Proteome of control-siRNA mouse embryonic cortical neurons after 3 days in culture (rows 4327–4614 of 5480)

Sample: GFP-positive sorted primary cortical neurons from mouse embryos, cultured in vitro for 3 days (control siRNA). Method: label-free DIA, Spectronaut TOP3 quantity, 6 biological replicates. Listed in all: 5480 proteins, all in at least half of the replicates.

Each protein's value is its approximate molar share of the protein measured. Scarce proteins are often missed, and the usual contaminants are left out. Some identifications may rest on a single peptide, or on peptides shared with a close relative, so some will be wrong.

rank	gene	description	amount (ppm)
4327	Mtnd4	NADH-ubiquinone oxidoreductase chain 4	14
4328	Abhd16a	Phosphatidylserine lipase ABHD16A	14
4329	Mapk14	Mitogen-activated protein kinase 14	14
4330	Zmynd11	Zinc finger MYND domain-containing protein 11	14
4331	Palld	Palladin	14
4332	Spryd7	SPRY domain-containing protein 7	14
4333	Vps8	Vacuolar protein sorting-associated protein 8 homolog	14
4334	Leng1	Leukocyte receptor cluster member 1 homolog	14
4335	Rab2b	Ras-related protein Rab-2B	14
4336	Rbck1	RanBP-type and C3HC4-type zinc finger-containing protein 1	14
4337	Pitpnm2	Membrane-associated phosphatidylinositol transfer protein 2	14
4338	Pdpr	Pyruvate dehydrogenase phosphatase regulatory subunit, mitochondrial	14
4339	Nf1	Neurofibromin	14
4340	Klhl9	Kelch-like protein 9	14
4341	Mgst3	Glutathione S-transferase 3, mitochondrial	14
4342	Vps53	Vacuolar protein sorting-associated protein 53 homolog	14
4343	Psen1	Presenilin-1	14
4344	Chd1	Chromodomain-helicase-DNA-binding protein 1	14
4345	Sgip1	SH3-containing GRB2-like protein 3-interacting protein 1	14
4346	Cutc	Copper homeostasis protein cutC homolog	14
4347	Bicd2	Protein bicaudal D homolog 2	14
4348	Rac3	Ras-related C3 botulinum toxin substrate 3	14
4349	Glb1	Beta-galactosidase	14
4350	Wwp2	NEDD4-like E3 ubiquitin-protein ligase WWP2	14
4351	Mettl13	eEF1A lysine and N-terminal methyltransferase	14
4352	Nme3	Nucleoside diphosphate kinase 3	14
4353	Kiaa0513	Uncharacterized protein KIAA0513	14
4354	Urb1	Nucleolar pre-ribosomal-associated protein 1	14
4355	Fam20b	Glycosaminoglycan xylosylkinase	14
4356	Zyg11b	Protein zyg-11 homolog B	14
4357	Tdp2	Tyrosyl-DNA phosphodiesterase 2	14
4358	Phf8	Histone lysine demethylase PHF8	14
4359	Gatc	Glutamyl-tRNA(Gln) amidotransferase subunit C, mitochondrial	14
4360	Dus3l	tRNA-dihydrouridine(47) synthase [NAD(P)(+)]-like	14
4361	Zmat3	Zinc finger matrin-type protein 3	14
4362	Aaas	Aladin	14
4363	Nceh1	Neutral cholesterol ester hydrolase 1	14
4364	Rtf2	Replication termination factor 2	14
4365	Dph7	Diphthine methyltransferase	14
4366	Ndufaf5	Arginine-hydroxylase NDUFAF5, mitochondrial	14
4367	Wdr3	WD repeat-containing protein 3	14
4368	Serpine2	Glia-derived nexin	14
4369	Pak4	Serine/threonine-protein kinase PAK 4	14
4370	Dnm1	Dynamin-1	14
4371	Npl	N-acetylneuraminate lyase	14
4372	Pml	Protein PML	14
4373	Rpgrip1l	Protein fantom	14
4374	Egfr	Epidermal growth factor receptor	14
4375	Arg2	Arginase-2, mitochondrial	14
4376	Mbtd1	MBT domain-containing protein 1	14
4377	Mib1	E3 ubiquitin-protein ligase MIB1	14
4378	Mtif2	Translation initiation factor IF-2, mitochondrial	14
4379	Oxr1	Oxidation resistance protein 1	14
4380	Mphosph8	M-phase phosphoprotein 8	14
4381	Dnajc5	DnaJ homolog subfamily C member 5	14
4382	Gpx7	Glutathione peroxidase 7	14
4383	Ccdc92	Coiled-coil domain-containing protein 92	14
4384	Gcat	2-amino-3-ketobutyrate coenzyme A ligase, mitochondrial	14
4385	Kif15	Kinesin-like protein KIF15	14
4386	Sec61a2	Protein transport protein Sec61 subunit alpha isoform 2	14
4387	Trim56	E3 ubiquitin-protein ligase TRIM56	14
4388	Nrm	Nurim	14
4389	Retreg2	Reticulophagy regulator 2	14
4390	Mmtag2	Multiple myeloma tumor-associated protein 2 homolog	14
4391	Rtn4ip1	NAD(P)H oxidoreductase RTN4IP1, mitochondrial	14
4392	Lias	Lipoyl synthase, mitochondrial	14
4393	Ankrd44	Serine/threonine-protein phosphatase 6 regulatory ankyrin repeat subunit B	14
4394	Lrrc41	Leucine-rich repeat-containing protein 41	14
4395	Gab2	GRB2-associated-binding protein 2	14
4396	Elmod2	ELMO domain-containing protein 2	14
4397	Tprkb	EKC/KEOPS complex subunit Tprkb	14
4398	Bid	BH3-interacting domain death agonist	14
4399	Ube2e2	Ubiquitin-conjugating enzyme E2 E2	14
4400	Surf1	Surfeit locus protein 1	14
4401	Rbfox1	RNA binding protein fox-1 homolog 1	14
4402	Saysd1	SAYSvFN domain-containing protein 1	14
4403	Ndufaf4	NADH dehydrogenase [ubiquinone] 1 alpha subcomplex assembly factor 4	14
4404	Cyp20a1	Cytochrome P450 20A1	14
4405	Ripor1	Rho family-interacting cell polarization regulator 1	14
4406	Ckmt1	Creatine kinase U-type, mitochondrial	14
4407	Pex3	Peroxisomal biogenesis factor 3	13
4408	B3glct	Beta-1,3-glucosyltransferase	13
4409	Slc1a3	Excitatory amino acid transporter 1	13
4410	Dync1i1	Cytoplasmic dynein 1 intermediate chain 1	13
4411	Cers2	Ceramide synthase 2	13
4412	Dhps	Deoxyhypusine synthase	13
4413	Nob1	RNA-binding protein NOB1	13
4414	Cog3	Conserved oligomeric Golgi complex subunit 3	13
4415	Sirt1	NAD-dependent protein deacetylase sirtuin-1	13
4416	Spc25	Kinetochore protein Spc25	13
4417	Q5EBG8	Uncharacterized protein C1orf50 homolog	13
4418	Mlh1	DNA mismatch repair protein Mlh1	13
4419	Stx16	Syntaxin-16	13
4420	Inppl1	Phosphatidylinositol 3,4,5-trisphosphate 5-phosphatase 2	13
4421	Wapl	Wings apart-like protein homolog	13
4422	Ncoa6	Nuclear receptor coactivator 6	13
4423	Rilpl1	RILP-like protein 1	13
4424	Mblac2	Acyl-coenzyme A thioesterase MBLAC2	13
4425	Commd1	COMM domain-containing protein 1	13
4426	Gys1	Glycogen [starch] synthase, muscle	13
4427	Smpd3	Sphingomyelin phosphodiesterase 3	13
4428	Pik3c3	Phosphatidylinositol 3-kinase catalytic subunit type 3	13
4429	Pecr	Peroxisomal trans-2-enoyl-CoA reductase	13
4430	Ano8	Anoctamin-8	13
4431	Tspyl4	Testis-specific Y-encoded-like protein 4	13
4432	Arpc1b	Actin-related protein 2/3 complex subunit 1B	13
4433	Rap2a	Ras-related protein Rap-2a	13
4434	Snx30	Sorting nexin-30	13
4435	Tub	Tubby protein	13
4436	Mdm1	Nuclear protein MDM1	13
4437	Zfp292	Zinc finger protein 292	13
4438	Ncald	Neurocalcin-delta	13
4439	Chid1	Chitinase domain-containing protein 1	13
4440	Dhx57	Putative ATP-dependent RNA helicase DHX57	13
4441	Wipi1	WD repeat domain phosphoinositide-interacting protein 1	13
4442	Limd1	LIM domain-containing protein 1	13
4443	Dennd11	DENN domain-containing protein 11	13
4444	Metap1	Methionine aminopeptidase 1	13
4445	Usp24	Ubiquitin carboxyl-terminal hydrolase 24	13
4446	Prmt8	Protein arginine N-methyltransferase 8	13
4447	Prph	Peripherin	13
4448	Pip4p1	Type 1 phosphatidylinositol 4,5-bisphosphate 4-phosphatase	13
4449	Cenpa	Histone H3-like centromeric protein A	13
4450	Ranbp10	Ran-binding protein 10	13
4451	Trappc2	Trafficking protein particle complex subunit 2	13
4452	Coq3	Ubiquinone biosynthesis O-methyltransferase, mitochondrial	13
4453	Rundc3b	RUN domain-containing protein 3B	13
4454	Isoc2a	Isochorismatase domain-containing protein 2A	13
4455	Dhrs7b	Dehydrogenase/reductase SDR family member 7B	13
4456	Acap2	Arf-GAP with coiled-coil, ANK repeat and PH domain-containing protein 2	13
4457	Nme4	Nucleoside diphosphate kinase, mitochondrial	13
4458	Tubal3	Tubulin alpha chain-like 3	13
4459	Mtnd1	NADH-ubiquinone oxidoreductase chain 1	13
4460	Rock1	Rho-associated protein kinase 1	13
4461	Vezt	Vezatin	13
4462	Ercc3	General transcription and DNA repair factor IIH helicase/translocase subunit XPB	13
4463	Txnrd2	Thioredoxin reductase 2, mitochondrial	13
4464	Sephs2	Selenide, water dikinase 2	13
4465	Lancl3	LanC-like protein 3	13
4466	Rcl1	RNA 3'-terminal phosphate cyclase-like protein	13
4467	Znf771	Zinc finger protein 771	13
4468	Bscl2	Seipin	13
4469	Arfgef1	Brefeldin A-inhibited guanine nucleotide-exchange protein 1	13
4470	Mon1b	Vacuolar fusion protein MON1 homolog B	13
4471	Znf354c	Zinc finger protein 354C	13
4472	Chkb	Choline/ethanolamine kinase	13
4473	Pofut2	GDP-fucose protein O-fucosyltransferase 2	13
4474	Plcl2	Inactive phospholipase C-like protein 2	13
4475	Aga	N(4)-(beta-N-acetylglucosaminyl)-L-asparaginase	13
4476	Pkig	cAMP-dependent protein kinase inhibitor gamma	13
4477	Zbtb14	Zinc finger and BTB domain-containing protein 14	13
4478	Atg2b	Autophagy-related protein 2 homolog B	13
4479	Zfand5	AN1-type zinc finger protein 5	13
4480	Tgs1	Trimethylguanosine synthase	13
4481	Pja1	E3 ubiquitin-protein ligase Praja-1	13
4482	Ddx56	Probable ATP-dependent RNA helicase DDX56	13
4483	Zmym3	Zinc finger MYM-type protein 3	13
4484	Rab30	Ras-related protein Rab-30	13
4485	Actr6	Actin-related protein 6	13
4486	Ddx51	ATP-dependent RNA helicase DDX51	13
4487	Slc12a7	Solute carrier family 12 member 7	13
4488	Gcc2	GRIP and coiled-coil domain-containing protein 2	13
4489	Anxa4	Annexin A4	13
4490	Ptp4a1	Protein tyrosine phosphatase type IVA 1	13
4491	Vps41	Vacuolar protein sorting-associated protein 41 homolog	13
4492	Arhgap32	Rho GTPase-activating protein 32	13
4493	Ptpn2	Tyrosine-protein phosphatase non-receptor type 2	13
4494	Tiam2	Rho guanine nucleotide exchange factor TIAM2	13
4495	Pigk	GPI-anchor transamidase	13
4496	Rpp25l	Ribonuclease P protein subunit p25-like protein	13
4497	Them4	Acyl-coenzyme A thioesterase THEM4	13
4498	Ankrd28	Serine/threonine-protein phosphatase 6 regulatory ankyrin repeat subunit A	13
4499	Sphk2	Sphingosine kinase 2	13
4500	Ipo8	Importin-8	13
4501	Smyd3	Histone-lysine N-methyltransferase SMYD3	13
4502	Pi4kb	Phosphatidylinositol 4-kinase beta	13
4503	Lars2	Probable leucine--tRNA ligase, mitochondrial	12
4504	Gemin6	Gem-associated protein 6	12
4505	Knstrn	Small kinetochore-associated protein	12
4506	Cdc42se2	CDC42 small effector protein 2	12
4507	Esf1	ESF1 homolog	12
4508	Odf2	Outer dense fiber protein 2	12
4509	Ctnnbip1	Beta-catenin-interacting protein 1	12
4510	Commd8	COMM domain-containing protein 8	12
4511	Kif2c	Kinesin-like protein KIF2C	12
4512	Miga1	Mitoguardin 1	12
4513	Nedd1	Protein NEDD1	12
4514	Als2	Alsin	12
4515	Sorbs3	Vinexin	12
4516	Cenph	Centromere protein H	12
4517	Uck1	Uridine-cytidine kinase 1	12
4518	Rmc1	Regulator of MON1-CCZ1 complex	12
4519	Slc30a7	Zinc transporter 7	12
4520	Sult4a1	Sulfotransferase 4A1	12
4521	Unc119	Protein unc-119 homolog A	12
4522	Q9CYI0	Protein Njmu-R1	12
4523	Rpl7l1	Large ribosomal subunit protein uL30-like 1	12
4524	Ngly1	Peptide-N(4)-(N-acetyl-beta-glucosaminyl)asparagine amidase	12
4525	Spg7	Mitochondrial inner membrane m-AAA protease component paraplegin	12
4526	Usf2	Upstream stimulatory factor 2	12
4527	Tmed1	Transmembrane emp24 domain-containing protein 1	12
4528	Cir1	Corepressor interacting with RBPJ 1	12
4529	Taok2	Serine/threonine-protein kinase TAO2	12
4530	Znf703	Zinc finger protein 703	12
4531	Rnaset2	Ribonuclease T2	12
4532	Minpp1	Multiple inositol polyphosphate phosphatase 1	12
4533	Aars2	Alanine--tRNA ligase, mitochondrial	12
4534	Cacnb1	Voltage-dependent L-type calcium channel subunit beta-1	12
4535	Taf5l	TAF5-like RNA polymerase II p300/CBP-associated factor-associated factor 65 kDa subunit 5L	12
4536	Mtmr7	Phosphatidylinositol-3-phosphate phosphatase MTMR7	12
4537	Rassf2	Ras association domain-containing protein 2	12
4538	Ralgapb	Ral GTPase-activating protein subunit beta	12
4539	Snta1	Alpha-1-syntrophin	12
4540	Baiap2	BAR/IMD domain-containing adapter protein 2	12
4541	Rab3gap2	Rab3 GTPase-activating protein non-catalytic subunit	12
4542	Tmem131l	Transmembrane protein 131-like	12
4543	Anxa3	Annexin A3	12
4544	Negr1	Neuronal growth regulator 1	12
4545	Tcaf1	TRPM8 channel-associated factor 1	12
4546	Mrps24	Small ribosomal subunit protein uS3m	12
4547	Ccdc174	Coiled-coil domain-containing protein 174	12
4548	Prim1	DNA primase small subunit	12
4549	Vps37a	Vacuolar protein sorting-associated protein 37A	12
4550	Osbpl6	Oxysterol-binding protein-related protein 6	12
4551	Hira	Protein HIRA	12
4552	Ralgps1	Ras-specific guanine nucleotide-releasing factor RalGPS1	12
4553	Txnrd3	Thioredoxin reductase 3	12
4554	Ddx55	ATP-dependent RNA helicase DDX55	12
4555	Nol6	Nucleolar protein 6	12
4556	Arl1	ADP-ribosylation factor-like protein 1	12
4557	Pwwp3a	PWWP domain-containing DNA repair factor 3A	12
4558	Bud23	18S rRNA (guanine-N(7))-methyltransferase	12
4559	Znf318	Zinc finger protein 318	12
4560	Usb1	U6 snRNA phosphodiesterase 1	12
4561	Agfg2	Arf-GAP domain and FG repeat-containing protein 2	12
4562	Zmiz1	Zinc finger MIZ domain-containing protein 1	12
4563	Mrpl2	Large ribosomal subunit protein uL2m	12
4564	Mettl14	N(6)-adenosine-methyltransferase non-catalytic subunit METTL14	12
4565	Hdac3	Histone deacetylase 3	12
4566	LRWD1	Leucine-rich repeat and WD repeat-containing protein 1	12
4567	Rnf13	E3 ubiquitin-protein ligase RNF13	12
4568	Otulin	Ubiquitin thioesterase otulin	12
4569	Xpo4	Exportin-4	12
4570	Meak7	MTOR-associated protein MEAK7	12
4571	Ccsap	Centriole, cilia and spindle-associated protein	12
4572	Pigt	GPI-anchor transamidase component PIGT	12
4573	Chaf1a	Chromatin assembly factor 1 subunit A	12
4574	Nudt16	U8 snoRNA-decapping enzyme	12
4575	Abl1	Tyrosine-protein kinase ABL1	12
4576	Cnksr2	Connector enhancer of kinase suppressor of ras 2	12
4577	Tbc1d5	TBC1 domain family member 5	12
4578	Znf687	Zinc finger protein 687	12
4579	Adck1	AarF domain-containing protein kinase 1	12
4580	Rrp7a	Ribosomal RNA-processing protein 7 homolog A	12
4581	Zzef1	Zinc finger ZZ-type and EF-hand domain-containing protein 1	12
4582	Smug1	Single-strand selective monofunctional uracil DNA glycosylase	12
4583	Prim2	DNA primase large subunit	12
4584	Med11	Mediator of RNA polymerase II transcription subunit 11	12
4585	Ccdc88c	Protein Daple	12
4586	Vars2	Valine--tRNA ligase, mitochondrial	12
4587	Vmp1	Vacuole membrane protein 1	12
4588	Znf536	Zinc finger protein 536	12
4589	Dpcd	Protein DPCD	12
4590	Gk	Glycerol kinase	12
4591	Ints14	Integrator complex subunit 14	12
4592	Eral1	GTPase Era, mitochondrial	11
4593	Sirt6	NAD-dependent protein deacylase sirtuin-6	11
4594	Riox1	Ribosomal oxygenase 1	11
4595	Mef2d	Myocyte-specific enhancer factor 2D	11
4596	Znf592	Zinc finger protein 592	11
4597	Ddx49	Probable ATP-dependent RNA helicase DDX49	11
4598	Cyhr1	Cysteine and histidine-rich protein 1	11
4599	Epha5	Ephrin type-A receptor 5	11
4600	Taf7	Transcription initiation factor TFIID subunit 7	11
4601	Timm10b	Mitochondrial import inner membrane translocase subunit Tim10 B	11
4602	Agpat5	1-acyl-sn-glycerol-3-phosphate acyltransferase epsilon	11
4603	Sdcbp	Syntenin-1	11
4604	Stx18	Syntaxin-18	11
4605	Washc5	WASH complex subunit 5	11
4606	Sox6	Transcription factor SOX-6	11
4607	Becn1	Beclin-1	11
4608	Bclaf3	BCLAF1 and THRAP3 family member 3	11
4609	Nudt14	Uridine diphosphate glucose pyrophosphatase NUDT14	11
4610	Vkorc1l1	Vitamin K epoxide reductase complex subunit 1-like protein 1	11
4611	Cep43	Centrosomal protein 43	11
4612	Noc4l	Nucleolar complex protein 4 homolog	11
4613	Hook2	Protein Hook homolog 2	11
4614	Med8	Mediator of RNA polymerase II transcription subunit 8	11